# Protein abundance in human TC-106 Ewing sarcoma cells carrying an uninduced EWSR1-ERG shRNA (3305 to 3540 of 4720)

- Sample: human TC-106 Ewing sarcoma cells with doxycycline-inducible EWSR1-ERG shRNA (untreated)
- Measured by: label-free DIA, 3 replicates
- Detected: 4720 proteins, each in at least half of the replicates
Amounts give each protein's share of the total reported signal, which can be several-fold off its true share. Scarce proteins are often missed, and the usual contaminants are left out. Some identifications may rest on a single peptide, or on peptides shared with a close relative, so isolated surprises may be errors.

- GLMN (Glomulin) — 15 ppm
- WASF1 (Actin-binding protein WASF1) — 15 ppm
- ARHGAP31 (Rho GTPase-activating protein 31) — 15 ppm
- NUDT3 (Diphosphoinositol polyphosphate phosphohydrolase 1) — 15 ppm
- DPM3 (Dolichol-phosphate mannosyltransferase subunit 3) — 15 ppm
- SAP30BP (SAP30-binding protein) — 15 ppm
- C12orf57 (Protein C10) — 15 ppm
- SNX17 (Sorting nexin-17) — 15 ppm
- PLS1 (Plastin-1) — 15 ppm
- URB2 (Unhealthy ribosome biogenesis protein 2 homolog) — 15 ppm
- TNRC6B (Trinucleotide repeat-containing gene 6B protein) — 15 ppm
- EBF3 (Transcription factor COE3) — 15 ppm
- TCF20 (Transcription factor 20) — 15 ppm
- LDAH (Lipid droplet-associated hydrolase) — 15 ppm
- ARL8A (ADP-ribosylation factor-like protein 8A) — 15 ppm
- LYPLAL1 (Lysophospholipase-like protein 1) — 15 ppm
- TLN2 (Talin-2) — 15 ppm
- ENY2 (Transcription and mRNA export factor ENY2) — 15 ppm
- NPC2 (NPC intracellular cholesterol transporter 2) — 15 ppm
- GOLGA2 (Golgin subfamily A member 2) — 15 ppm
- URM1 (Ubiquitin-related modifier 1) — 15 ppm
- ODR4 (Protein odr-4 homolog) — 15 ppm
- NDUFA3 (NADH dehydrogenase [ubiquinone] 1 alpha subcomplex subunit 3) — 15 ppm
- PIGS (GPI-anchor transamidase component PIGS) — 14 ppm
- SH3GLB2 (Endophilin-B2) — 14 ppm
- BOLA2 (BolA-like protein 2) — 14 ppm
- BRD4 (Bromodomain-containing protein 4) — 14 ppm
- RPS6KA4 (Ribosomal protein S6 kinase alpha-4) — 14 ppm
- DDX41 (Probable ATP-dependent RNA helicase DDX41) — 14 ppm
- CD47 (Leukocyte surface antigen CD47) — 14 ppm
- MRPS11 (Small ribosomal subunit protein uS11m) — 14 ppm
- LTN1 (E3 ubiquitin-protein ligase listerin) — 14 ppm
- ZNFX1 (NFX1-type zinc finger-containing protein 1) — 14 ppm
- CMAS (N-acylneuraminate cytidylyltransferase) — 14 ppm
- PRKACG (cAMP-dependent protein kinase catalytic subunit gamma) — 14 ppm
- KIF21A (Kinesin-like protein KIF21A) — 14 ppm
- CD59 (CD59 glycoprotein) — 14 ppm
- SUZ12 (Polycomb protein SUZ12) — 14 ppm
- TRIP10 (Cdc42-interacting protein 4) — 14 ppm
- SLC25A11 (Mitochondrial 2-oxoglutarate/malate carrier protein) — 14 ppm
- MACROD1 (ADP-ribose glycohydrolase MACROD1) — 14 ppm
- PDK4 ([Pyruvate dehydrogenase (acetyl-transferring)] kinase isozyme 4, mitochondrial) — 14 ppm
- ANPEP (Aminopeptidase N) — 14 ppm
- MRPS30 (Large ribosomal subunit protein mL65) — 14 ppm
- ATG5 (Autophagy protein 5) — 14 ppm
- AARS2 (Alanine--tRNA ligase, mitochondrial) — 14 ppm
- UFSP2 (Ufm1-specific protease 2) — 14 ppm
- CLTB (Clathrin light chain B) — 14 ppm
- SUPT4H1 (Transcription elongation factor SPT4) — 14 ppm
- CPSF4 (Cleavage and polyadenylation specificity factor subunit 4) — 14 ppm
- BICD2 (Protein bicaudal D homolog 2) — 14 ppm
- MEN1 (Menin) — 14 ppm
- UBE2E1 (Ubiquitin-conjugating enzyme E2 E1) — 14 ppm
- RAB11FIP1 (Rab11 family-interacting protein 1) — 14 ppm
- SLC35B2 (Adenosine 3'-phospho 5'-phosphosulfate transporter 1) — 14 ppm
- UQCR10 (Cytochrome b-c1 complex subunit 9) — 14 ppm
- FNTB (Protein farnesyltransferase subunit beta) — 14 ppm
- NDC1 (Nucleoporin NDC1) — 14 ppm
- SLC1A4 (Neutral amino acid transporter A) — 14 ppm
- CDK7 (Cyclin-dependent kinase 7) — 14 ppm
- SAAL1 (Protein SAAL1) — 14 ppm
- MORC2 (ATPase MORC2) — 14 ppm
- RALA (Ras-related protein Ral-A) — 14 ppm
- CNOT7 (CCR4-NOT transcription complex subunit 7) — 14 ppm
- TOR1AIP2 (Torsin-1A-interacting protein 2) — 14 ppm
- DES (Desmin) — 14 ppm
- ANKRD17 (Ankyrin repeat domain-containing protein 17) — 14 ppm
- CEPT1 (Choline/ethanolaminephosphotransferase 1) — 14 ppm
- SP1 (Transcription factor Sp1) — 14 ppm
- STXBP3 (Syntaxin-binding protein 3) — 14 ppm
- GTPBP10 (GTP-binding protein 10) — 14 ppm
- ARF1 (ADP-ribosylation factor 1) — 14 ppm
- LSAMP (Limbic system-associated membrane protein) — 14 ppm
- ESCO2 (N-acetyltransferase ESCO2) — 14 ppm
- ALG1 (Chitobiosyldiphosphodolichol beta-mannosyltransferase) — 14 ppm
- CAVIN1 (Caveolae-associated protein 1) — 14 ppm
- CARMIL1 (F-actin-uncapping protein LRRC16A) — 14 ppm
- IWS1 (Protein IWS1 homolog) — 14 ppm
- PEX5 (Peroxisomal targeting signal 1 receptor) — 14 ppm
- DNAJC17 (DnaJ homolog subfamily C member 17) — 13 ppm
- PALS2 (Protein PALS2) — 13 ppm
- MGME1 (Mitochondrial genome maintenance exonuclease 1) — 13 ppm
- CSTB (Cystatin-B) — 13 ppm
- UPF2 (Regulator of nonsense transcripts 2) — 13 ppm
- CNOT10 (CCR4-NOT transcription complex subunit 10) — 13 ppm
- STMN2 (Stathmin-2) — 13 ppm
- GTF2E2 (Transcription initiation factor IIE subunit beta) — 13 ppm
- ATF7IP (Activating transcription factor 7-interacting protein 1) — 13 ppm
- TXNDC17 (Thioredoxin domain-containing protein 17) — 13 ppm
- SCRN1 (Secernin-1) — 13 ppm
- COMMD3 (COMM domain-containing protein 3) — 13 ppm
- MPP1 (55 kDa erythrocyte membrane protein) — 13 ppm
- CCDC88C (Protein Daple) — 13 ppm
- AAMP (Angio-associated migratory cell protein) — 13 ppm
- PGK2 (Phosphoglycerate kinase 2) — 13 ppm
- TRAFD1 (TRAF-type zinc finger domain-containing protein 1) — 13 ppm
- MAPK6 (Mitogen-activated protein kinase 6) — 13 ppm
- SYNGR2 (Synaptogyrin-2) — 13 ppm
- GINS3 (DNA replication complex GINS protein PSF3) — 13 ppm
- CCDC28A (Coiled-coil domain-containing protein 28A) — 13 ppm
- NDUFAF3 (NADH dehydrogenase [ubiquinone] 1 alpha subcomplex assembly factor 3) — 13 ppm
- NDUFA5 (NADH dehydrogenase [ubiquinone] 1 alpha subcomplex subunit 5) — 13 ppm
- NBN (Nibrin) — 13 ppm
- POGLUT2 (Protein O-glucosyltransferase 2) — 13 ppm
- ARL6IP1 (ADP-ribosylation factor-like protein 6-interacting protein 1) — 13 ppm
- C2orf49 (Ashwin) — 13 ppm
- DCAKD (Dephospho-CoA kinase domain-containing protein) — 13 ppm
- SMAD4 (Mothers against decapentaplegic homolog 4) — 13 ppm
- GOLGA5 (Golgin subfamily A member 5) — 13 ppm
- TBC1D13 (TBC1 domain family member 13) — 13 ppm
- RGS9 (Regulator of G-protein signaling 9) — 13 ppm
- TSEN15 (tRNA-splicing endonuclease subunit Sen15) — 13 ppm
- CAND2 (Cullin-associated NEDD8-dissociated protein 2) — 13 ppm
- GPC4 (Glypican-4) — 13 ppm
- RECK (Reversion-inducing cysteine-rich protein with Kazal motifs) — 13 ppm
- COQ5 (2-methoxy-6-polyprenyl-1,4-benzoquinol methylase, mitochondrial) — 13 ppm
- HERC2 (E3 ubiquitin-protein ligase HERC2) — 13 ppm
- SRFBP1 (Serum response factor-binding protein 1) — 13 ppm
- ITPRID2 (Protein ITPRID2) — 13 ppm
- ACTL6B (Actin-like protein 6B) — 13 ppm
- SCAF11 (Protein SCAF11) — 13 ppm
- RAB23 (Ras-related protein Rab-23) — 13 ppm
- SPRYD7 (SPRY domain-containing protein 7) — 13 ppm
- SRA1 (Steroid receptor RNA activator 1) — 13 ppm
- MGA (MAX gene-associated protein) — 13 ppm
- TANGO2 (Transport and Golgi organization protein 2 homolog) — 13 ppm
- QSOX2 (Sulfhydryl oxidase 2) — 13 ppm
- C10orf67 (Uncharacterized protein C10orf67, mitochondrial) — 13 ppm
- SULT1E1 (Sulfotransferase 1E1) — 13 ppm
- TRIR (Telomerase RNA component interacting RNase) — 13 ppm
- PFDN1 (Prefoldin subunit 1) — 13 ppm
- TXNDC9 (Thioredoxin domain-containing protein 9) — 13 ppm
- VIL1 (Villin-1) — 13 ppm
- SMNDC1 (Survival of motor neuron-related-splicing factor 30) — 13 ppm
- MRPS10 (Small ribosomal subunit protein uS10m) — 13 ppm
- UTP25 (U3 small nucleolar RNA-associated protein 25 homolog) — 13 ppm
- GTF3C2 (General transcription factor 3C polypeptide 2) — 13 ppm
- CEBPB (CCAAT/enhancer-binding protein beta) — 13 ppm
- TMEM214 (Transmembrane protein 214) — 13 ppm
- CARD11 (Caspase recruitment domain-containing protein 11) — 13 ppm
- CDK11B (Cyclin-dependent kinase 11B) — 13 ppm
- CDC42BPB (Serine/threonine-protein kinase MRCK beta) — 13 ppm
- PCOLCE2 (Procollagen C-endopeptidase enhancer 2) — 13 ppm
- RB1 (Retinoblastoma-associated protein) — 13 ppm
- KMT2B (Histone-lysine N-methyltransferase 2B) — 13 ppm
- TRAPPC8 (Trafficking protein particle complex subunit 8) — 13 ppm
- GALE (UDP-glucose 4-epimerase) — 12 ppm
- PRKRA (Interferon-inducible double-stranded RNA-dependent protein kinase activator A) — 12 ppm
- CSNK1A1 (Casein kinase I isoform alpha) — 12 ppm
- MACO1 (Macoilin) — 12 ppm
- HPF1 (Histone PARylation factor 1) — 12 ppm
- DLGAP4 (Disks large-associated protein 4) — 12 ppm
- CCNT1 (Cyclin-T1) — 12 ppm
- CIP2A (Protein CIP2A) — 12 ppm
- FIBP (Acidic fibroblast growth factor intracellular-binding protein) — 12 ppm
- SNRPG (Small nuclear ribonucleoprotein G) — 12 ppm
- RFX1 (MHC class II regulatory factor RFX1) — 12 ppm
- RAB2B (Ras-related protein Rab-2B) — 12 ppm
- PPIL3 (Peptidyl-prolyl cis-trans isomerase-like 3) — 12 ppm
- COMMD2 (COMM domain-containing protein 2) — 12 ppm
- SCAF8 (SR-related and CTD-associated factor 8) — 12 ppm
- SNX27 (Sorting nexin-27) — 12 ppm
- WDFY4 (WD repeat- and FYVE domain-containing protein 4) — 12 ppm
- RABGAP1L (Rab GTPase-activating protein 1-like) — 12 ppm
- QRSL1 (Glutamyl-tRNA(Gln) amidotransferase subunit A, mitochondrial) — 12 ppm
- EMP3 (Epithelial membrane protein 3) — 12 ppm
- FSAF1 (40S small subunit processome assembly factor 1) — 12 ppm
- SMG1 (Serine/threonine-protein kinase SMG1) — 12 ppm
- ZFYVE1 (Zinc finger FYVE domain-containing protein 1) — 12 ppm
- SCN7A (Sodium channel protein type 7 subunit alpha) — 12 ppm
- DUOX1 (Dual oxidase 1) — 12 ppm
- NIBAN1 (Protein Niban 1) — 12 ppm
- NFYC (Nuclear transcription factor Y subunit gamma) — 12 ppm
- NDUFA7 (NADH dehydrogenase [ubiquinone] 1 alpha subcomplex subunit 7) — 12 ppm
- SLC35B1 (Solute carrier family 35 member B1) — 12 ppm
- NACC1 (Nucleus accumbens-associated protein 1) — 12 ppm
- FKBP7 (Peptidyl-prolyl cis-trans isomerase FKBP7) — 12 ppm
- TONSL (Tonsoku-like protein) — 12 ppm
- TEX9 (Testis-expressed protein 9) — 12 ppm
- KBTBD11 (Kelch repeat and BTB domain-containing protein 11) — 12 ppm
- TRMT5 (tRNA (guanine(37)-N(1))-methyltransferase) — 12 ppm
- CLP1 (Polyribonucleotide 5'-hydroxyl-kinase Clp1) — 12 ppm
- NME2P1 (Putative nucleoside diphosphate kinase) — 12 ppm
- SH3BGRL (Adapter SH3BGRL) — 12 ppm
- FMNL3 (Formin-like protein 3) — 12 ppm
- MYOF (Myoferlin) — 12 ppm
- NUDCD2 (NudC domain-containing protein 2) — 12 ppm
- SMARCAD1 (SWI/SNF-related matrix-associated actin-dependent regulator of chromatin subfamily A containing DEAD/H box 1) — 12 ppm
- HDDC2 (5'-deoxynucleotidase HDDC2) — 12 ppm
- PDE6D (Retinal rod rhodopsin-sensitive cGMP 3',5'-cyclic phosphodiesterase subunit delta) — 12 ppm
- GGA3 (ADP-ribosylation factor-binding protein GGA3) — 12 ppm
- TMEM192 (Transmembrane protein 192) — 12 ppm
- CCNK (Cyclin-K) — 12 ppm
- ERC2 (ERC protein 2) — 12 ppm
- ITSN1 (Intersectin-1) — 12 ppm
- ARGLU1 (Arginine and glutamate-rich protein 1) — 12 ppm
- ATP5PF (ATP synthase peripheral stalk subunit F6, mitochondrial) — 12 ppm
- ARAF (Serine/threonine-protein kinase A-Raf) — 12 ppm
- GLYR1 (Cytokine-like nuclear factor N-PAC) — 12 ppm
- NIPSNAP3A (Protein NipSnap homolog 3A) — 12 ppm
- TSPO (Translocator protein) — 12 ppm
- CPS1 (Carbamoyl-phosphate synthase [ammonia], mitochondrial) — 12 ppm
- CREB1 (Cyclic AMP-responsive element-binding protein 1) — 12 ppm
- B4GAT1 (Beta-1,4-glucuronyltransferase 1) — 12 ppm
- LYSMD2 (LysM and putative peptidoglycan-binding domain-containing protein 2) — 12 ppm
- SPNS1 (Protein spinster homolog 1) — 12 ppm
- CASP2 (Caspase-2) — 12 ppm
- NAGA (Alpha-N-acetylgalactosaminidase) — 12 ppm
- TSPAN3 (Tetraspanin-3) — 12 ppm
- AAGAB (Alpha- and gamma-adaptin-binding protein p34) — 12 ppm
- GPAM (Glycerol-3-phosphate acyltransferase 1, mitochondrial) — 12 ppm
- CKM (Creatine kinase M-type) — 12 ppm
- MIEN1 (Migration and invasion enhancer 1) — 12 ppm
- WDR26 (WD repeat-containing protein 26) — 11 ppm
- PDCL (Phosducin-like protein) — 11 ppm
- SOAT1 (Sterol O-acyltransferase 1) — 11 ppm
- MRPS15 (Small ribosomal subunit protein uS15m) — 11 ppm
- SALL2 (Sal-like protein 2) — 11 ppm
- PHLDB1 (Pleckstrin homology-like domain family B member 1) — 11 ppm
- PAWR (PRKC apoptosis WT1 regulator protein) — 11 ppm
- PCK2 (Phosphoenolpyruvate carboxykinase [GTP], mitochondrial) — 11 ppm
- SFSWAP (Splicing factor, suppressor of white-apricot homolog) — 11 ppm
- ITGB8 (Integrin beta-8) — 11 ppm
- FKBP15 (FK506-binding protein 15) — 11 ppm
- ROMO1 (Reactive oxygen species modulator 1) — 11 ppm
- KIF15 (Kinesin-like protein KIF15) — 11 ppm
- PSMG1 (Proteasome assembly chaperone 1) — 11 ppm
- RBP1 (Retinol-binding protein 1) — 11 ppm
- CC2D1B (Coiled-coil and C2 domain-containing protein 1B) — 11 ppm
- NSD1 (Histone-lysine N-methyltransferase, H3 lysine-36 specific) — 11 ppm
- SCD5 (Stearoyl-CoA desaturase 5) — 11 ppm
- INCENP (Inner centromere protein) — 11 ppm
- SPAG7 (Sperm-associated antigen 7) — 11 ppm
- FJX1 (Four-jointed box protein 1) — 11 ppm
- MAP2 (Microtubule-associated protein 2) — 11 ppm
- SCARB1 (Scavenger receptor class B member 1) — 11 ppm